Drosophila melanogaster Arr1 (Phosrestin-2)

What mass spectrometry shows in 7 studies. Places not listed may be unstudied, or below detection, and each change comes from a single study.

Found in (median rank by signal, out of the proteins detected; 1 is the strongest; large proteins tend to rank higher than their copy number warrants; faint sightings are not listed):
head	#90 of 4600 (4 studies, 79 to 370)
whole body	#1200 of 2500 (2 studies, 650 to 1700)

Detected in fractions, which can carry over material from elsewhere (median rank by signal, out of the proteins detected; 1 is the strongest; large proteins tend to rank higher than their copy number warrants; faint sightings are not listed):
brain, mitochondria	#110 of 2000 (1 study)